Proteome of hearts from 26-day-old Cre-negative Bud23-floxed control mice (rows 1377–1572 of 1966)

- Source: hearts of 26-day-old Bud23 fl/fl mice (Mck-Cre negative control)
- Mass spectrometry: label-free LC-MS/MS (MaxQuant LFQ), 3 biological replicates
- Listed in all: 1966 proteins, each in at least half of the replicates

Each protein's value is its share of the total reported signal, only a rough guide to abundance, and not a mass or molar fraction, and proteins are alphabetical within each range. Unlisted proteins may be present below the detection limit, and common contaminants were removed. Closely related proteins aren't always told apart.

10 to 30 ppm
Abcd3 (ATP-binding cassette sub-family D member 3) [P55096]; Abhd16a (Phosphatidylserine lipase ABHD16A) [Q9Z1Q2]; Acsf3 (Malonate--CoA ligase ACSF3, mitochondrial) [Q3URE1]; Add1 (Alpha-adducin) [Q9QYC0]; Ago2/Ago1 (Protein argonaute-2) [Q8CJG0]; Ahsa1 (Activator of 90 kDa heat shock protein ATPase homolog 1) [Q8BK64]; Akap1 (A-kinase anchor protein 1, mitochondrial) [O08715]; Aldh7a1 (Alpha-aminoadipic semialdehyde dehydrogenase) [Q9DBF1]; Aldh9a1 (4-trimethylaminobutyraldehyde dehydrogenase) [Q9JLJ2]; Amacr (Alpha-methylacyl-CoA racemase) [O09174]; Ank3 (Ankyrin-3) [G5E8K5]; Ap1g1 (AP-1 complex subunit gamma-1) [P22892]; Apoc1 (Apolipoprotein C-I) [P34928]; Atp6v1g1 (V-type proton ATPase subunit G 1) [Q9CR51]; Atpaf1 (ATP synthase mitochondrial F1 complex assembly factor 1) [Q811I0]; Bag6 (Large proline-rich protein BAG6) [Q9Z1R2]; Bcap31 (B-cell receptor-associated protein 31) [Q61335]; Bckdk (Branched-chain alpha-ketoacid dehydrogenase kinase) [O55028]; Blmh (Bleomycin hydrolase) [Q8R016]; Bpnt1 (3'(2'),5'-bisphosphate nucleotidase 1) [Q9Z0S1]; Btf3 (Transcription factor BTF3) [Q64152]; Ca1 (Carbonic anhydrase 1) [P13634]; Cab39 (Calcium-binding protein 39) [Q06138]; Capn1 (Calpain-1 catalytic subunit) [O35350]; Cbr2 (Carbonyl reductase [NADPH] 2) [P08074]; Chchd4 (Mitochondrial intermembrane space import and assembly protein 40) [Q8VEA4]; Clpp (ATP-dependent Clp protease proteolytic subunit, mitochondrial) [O88696]; Coa7 (Cytochrome c oxidase assembly factor 7) [Q921H9].
Col14a1 (Collagen alpha-1(XIV) chain) [Q80X19]; Cops5 (COP9 signalosome complex subunit 5) [O35864]; Cpped1 (Serine/threonine-protein phosphatase CPPED1) [Q8BFS6]; Cpq (Carboxypeptidase Q) [Q9WVJ3]; Crip1 (Cysteine-rich protein 1) [P63254]; Crocc (Rootletin) [Q8CJ40]; Cstb (Cystatin-B) [Q62426]; Cygb (Cytoglobin) [Q9CX80]; Dazap1 (DAZ-associated protein 1) [Q9JII5]; Dhodh (Dihydroorotate dehydrogenase (quinone), mitochondrial) [O35435]; Dhrs11 (Dehydrogenase/reductase SDR family member 11) [Q3U0B3]; Dnajc19 (Mitochondrial import inner membrane translocase subunit TIM14) [Q9CQV7]; Dync1i2 (Cytoplasmic dynein 1 intermediate chain 2) [O88487]; Echdc2 (Enoyl-CoA hydratase domain-containing protein 2, mitochondrial) [Q3TLP5]; Ehbp1l1 (EH domain-binding protein 1-like protein 1) [Q99MS7]; Eif3j1/Eif3j2 (Eukaryotic translation initiation factor 3 subunit J-A) [Q3UGC7]; Eif4a3 (Eukaryotic initiation factor 4A-III) [Q91VC3]; Eif4g2 (Eukaryotic translation initiation factor 4 gamma 2) [Q62448]; Emd (Emerin) [O08579]; Fau (Ubiquitin-like FUBI-ribosomal protein eS30 fusion protein) [P62862]; Fech (Ferrochelatase, mitochondrial) [P22315]; Flii (Protein flightless-1 homolog) [Q9JJ28]; Ftl1 (Ferritin light chain 1) [P29391]; Fubp1 (Far upstream element-binding protein 1) [Q91WJ8]; Fus (RNA-binding protein FUS) [P56959]; Get3 (ATPase GET3) [O54984]; Gmps (GMP synthase [glutamine-hydrolyzing]) [Q3THK7]; Gnaq (Guanine nucleotide-binding protein G(q) subunit alpha) [P21279].
Gps1 (COP9 signalosome complex subunit 1) [Q99LD4]; H2-D1 (H-2 class I histocompatibility antigen, D-D alpha chain) [P01900]; Hrg (Histidine-rich glycoprotein) [Q9ESB3]; Hsd17b11 (Estradiol 17-beta-dehydrogenase 11) [Q9EQ06]; Hsph1 (Heat shock protein 105 kDa) [Q61699]; Iba57 (Iron-sulfur cluster assembly factor IBA57, mitochondrial) [Q8CAK1]; Igf2r (Cation-independent mannose-6-phosphate receptor) [Q07113]; Impa1 (Inositol monophosphatase 1) [O55023]; Iscu (Iron-sulfur cluster assembly enzyme ISCU) [Q9D7P6]; Itih2 (Inter-alpha-trypsin inhibitor heavy chain H2) [Q61703]; Khdrbs1 (KH domain-containing, RNA-binding, signal transduction-associated protein 1) [Q60749]; L2hgdh (L-2-hydroxyglutarate dehydrogenase, mitochondrial) [Q91YP0]; Lamp1 (Lysosome-associated membrane glycoprotein 1) [P11438]; Lamtor3 (Ragulator complex protein LAMTOR3) [O88653]; Lars2 (Probable leucine--tRNA ligase, mitochondrial) [Q8VDC0]; Lrrc47 (Leucine-rich repeat-containing protein 47) [Q505F5]; Lzic (Protein LZIC) [Q8K3C3]; Macf1 (Microtubule-actin cross-linking factor 1, isoforms 1/2/3/4) [Q9QXZ0]; Maip1 (m-AAA protease-interacting protein 1, mitochondrial) [Q8BHE8]; Map2k4 (Dual specificity mitogen-activated protein kinase kinase 4) [P47809]; Mbnl2 (Muscleblind-like protein 2) [Q8C181]; Mcur1 (Mitochondrial calcium uniporter regulator 1) [Q9CXD6]; Mecp2 (Methyl-CpG-binding protein 2) [Q9Z2D6]; Mpv17 (Mitochondrial inner membrane protein Mpv17) [P19258]; Mrpl11 (Large ribosomal subunit protein uL11m) [Q9CQF0]; Mrpl13 (Large ribosomal subunit protein uL13m) [Q9D1P0]; Mrpl15 (Large ribosomal subunit protein uL15m) [Q9CPR5]; Mrpl3 (Large ribosomal subunit protein uL3m) [Q99N95].
Mrpl38 (Large ribosomal subunit protein mL38) [Q8K2M0]; Mrpl43 (Large ribosomal subunit protein mL43) [Q99N89]; Mrpl49 (Large ribosomal subunit protein mL49) [Q9CQ40]; Mrpl50 (Large ribosomal subunit protein mL50) [Q8VDT9]; Mrpl53 (Large ribosomal subunit protein mL53) [Q9D1H8]; Mrps22 (Small ribosomal subunit protein mS22) [Q9CXW2]; Mrps35 (Small ribosomal subunit protein mS35) [Q8BJZ4]; Naalad2 (N-acetylated-alpha-linked acidic dipeptidase 2) [Q9CZR2]; Nadk2 (NAD kinase 2, mitochondrial) [Q8C5H8]; Nop56 (Nucleolar protein 56) [Q9D6Z1]; Nt5dc3 (5'-nucleotidase domain-containing protein 3) [Q3UHB1]; Osbpl1a (Oxysterol-binding protein-related protein 1) [Q91XL9]; Oxsr1 (Serine/threonine-protein kinase OSR1) [Q6P9R2]; Pcyox1 (Prenylcysteine oxidase 1) [Q9CQF9]; Pdlim3 (PDZ and LIM domain protein 3) [O70209]; Pea15 (Astrocytic phosphoprotein PEA-15) [Q62048]; Pin1 (Peptidyl-prolyl cis-trans isomerase NIMA-interacting 1) [Q9QUR7]; Pm20d2 (Xaa-Arg dipeptidase) [A3KG59]; Podxl (Podocalyxin) [Q9R0M4]; Ppm1a (Protein phosphatase 1A) [P49443]; Ppp1r14c (Protein phosphatase 1 regulatory subunit 14C) [Q8R4S0]; Ppp1r7 (Protein phosphatase 1 regulatory subunit 7) [Q3UM45]; Ppp3ca/Ppp3cb/Ppp3cc (Protein phosphatase 3 catalytic subunit alpha) [P63328]; Prpf8 (Pre-mRNA-processing-splicing factor 8) [Q99PV0]; Ptpa (Serine/threonine-protein phosphatase 2A activator) [P58389]; Rab5c (Ras-related protein Rab-5C) [P35278]; Ralb (Ras-related protein Ral-B) [Q9JIW9]; Rbmxl1 (RNA binding motif protein, X-linked-like-1) [Q91VM5].
Rcn1 (Reticulocalbin-1) [Q05186]; Rdh14 (Retinol dehydrogenase 14) [Q9ERI6]; Ruvbl2 (RuvB-like 2) [Q9WTM5]; Sarnp (SAP domain-containing ribonucleoprotein) [Q9D1J3]; Septin11 (Septin-11) [Q8C1B7]; Septin8 (Septin-8) [Q8CHH9]; Septin9 (Septin-9) [Q80UG5]; Serpinf2 (Alpha-2-antiplasmin) [Q61247]; Sgta (Small glutamine-rich tetratricopeptide repeat-containing protein alpha) [Q8BJU0]; Sh3bgrl (Adapter Sh3bgrl) [Q9JJU8]; Sh3glb1 (Endophilin-B1) [Q9JK48]; Slc25a46 (Mitochondrial outer membrane protein SLC25A46) [Q9CQS4]; Smtn (Smoothelin) [Q921U8]; Spg7 (Mitochondrial inner membrane m-AAA protease component paraplegin) [Q3ULF4]; Ssr4 (Translocon-associated protein subunit delta) [Q62186]; Stt3b (Dolichyl-diphosphooligosaccharide--protein glycosyltransferase subunit STT3B) [Q3TDQ1]; Supv3l1 (ATP-dependent RNA helicase SUPV3L1, mitochondrial) [Q80YD1]; Tango2 (Transport and Golgi organization 2 homolog) [P54797]; Timmdc1 (Complex I assembly factor TIMMDC1, mitochondrial) [Q8BUY5]; Tmem43 (Transmembrane protein 43) [Q9DBS1]; Tmx4 (Thioredoxin-related transmembrane protein 4) [Q8C0L0]; Tomm5 (Mitochondrial import receptor subunit TOM5 homolog) [B1AXP6]; Top2b (DNA topoisomerase 2-beta) [Q64511]; Ttc38 (Tetratricopeptide repeat protein 38) [A3KMP2]; Tubb1 (Tubulin beta-1 chain) [A2AQ07]; Txndc12 (Thioredoxin domain-containing protein 12) [Q9CQU0]; U2af2 (Splicing factor U2AF 65 kDa subunit) [P26369]; Ube2k (Ubiquitin-conjugating enzyme E2 K) [P61087].
Ubqln1/Ubqln2 (Ubiquilin-1) [Q8R317]; Ubxn1 (UBX domain-containing protein 1) [Q922Y1]; Uchl1 (Ubiquitin carboxyl-terminal hydrolase isozyme L1) [Q9R0P9]; Ucp3 (Putative mitochondrial transporter UCP3) [P56501]; Uqcc1 (Ubiquinol-cytochrome c reductase complex assembly factor 1) [Q9CWU6]; Uqcc2 (Ubiquinol-cytochrome c reductase complex assembly factor 2) [Q9CQY6]; Zyx (Zyxin) [Q62523].

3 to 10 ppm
Abcb7 (Iron-sulfur clusters transporter ABCB7, mitochondrial) [Q61102]; Adck1 (AarF domain-containing protein kinase 1) [Q9D0L4]; Anp32e (Acidic leucine-rich nuclear phosphoprotein 32 family member E) [P97822]; Ap2s1 (AP-2 complex subunit sigma) [P62743]; Apoc3 (Apolipoprotein C-III) [P33622]; Ccdc90b (Coiled-coil domain-containing protein 90B, mitochondrial) [Q8C3X2]; Chordc1 (Cysteine and histidine-rich domain-containing protein 1) [Q9D1P4]; Cisd2 (CDGSH iron-sulfur domain-containing protein 2) [Q9CQB5]; Cnn2 (Calponin-2) [Q08093]; Col18a1 (Collagen alpha-1(XVIII) chain) [P39061]; Cotl1 (Coactosin-like protein) [Q9CQI6]; Eif4e (Eukaryotic translation initiation factor 4E) [P63073]; Epb41 (Protein 4.1) [P48193]; Etfrf1 (Electron transfer flavoprotein regulatory factor 1) [Q91V16]; Fermt3 (Fermitin family homolog 3) [Q8K1B8]; Gspt1 (Eukaryotic peptide chain release factor GTP-binding subunit ERF3A) [Q8R050]; Hsd17b12 (Very-long-chain 3-oxoacyl-CoA reductase) [O70503]; Kank2 (KN motif and ankyrin repeat domain-containing protein 2) [Q8BX02]; Mrpl22 (Large ribosomal subunit protein uL22m) [Q8BU88]; Mrpl24 (Large ribosomal subunit protein uL24m) [Q9CQ06]; Mtfr1l (Mitochondrial fission regulator 1-like) [Q9CWE0]; Mtres1 (Mitochondrial transcription rescue factor 1) [Q9CQF4]; Naa15 (N-alpha-acetyltransferase 15, NatA auxiliary subunit) [Q80UM3]; Nploc4 (Nuclear protein localization protein 4 homolog) [P60670]; Nsf (Vesicle-fusing ATPase) [P46460].
Nudc (Nuclear migration protein nudC) [O35685]; Nudt2 (Bis(5'-nucleosyl)-tetraphosphatase [asymmetrical]) [P56380]; Pdp1 ([Pyruvate dehydrogenase [acetyl-transferring]]-phosphatase 1, mitochondrial) [Q3UV70]; Pepd (Xaa-Pro dipeptidase) [Q11136]; Pgrmc2 (Membrane-associated progesterone receptor component 2) [Q80UU9]; Plaa (Phospholipase A-2-activating protein) [P27612]; Psmb7 (Proteasome subunit beta type-7) [P70195]; Raly (RNA-binding protein Raly) [Q64012]; Rock2 (Rho-associated protein kinase 2) [P70336]; Rps23 (Small ribosomal subunit protein uS12) [P62267]; Rrad (GTP-binding protein RAD) [O88667]; Rras (Ras-related protein R-Ras) [P10833]; Ruvbl1 (RuvB-like 1) [P60122]; Serping1 (Plasma protease C1 inhibitor) [P97290]; Slc25a1 (Tricarboxylate transport protein, mitochondrial) [Q8JZU2]; Snrnp200 (U5 small nuclear ribonucleoprotein 200 kDa helicase) [Q6P4T2]; Thop1 (Thimet oligopeptidase) [Q8C1A5]; Tinagl1 (Tubulointerstitial nephritis antigen-like) [Q99JR5]; Tmed9 (Transmembrane emp24 domain-containing protein 9) [Q99KF1]; Tnni1 (Troponin I, slow skeletal muscle) [Q9WUZ5]; Tom1l2 (TOM1-like protein 2) [Q5SRX1]; Trnt1 (CCA tRNA nucleotidyltransferase 1, mitochondrial) [Q8K1J6]; Uba3 (NEDD8-activating enzyme E1 catalytic subunit) [Q8C878]; Ube3a (Ubiquitin-protein ligase E3A) [O08759].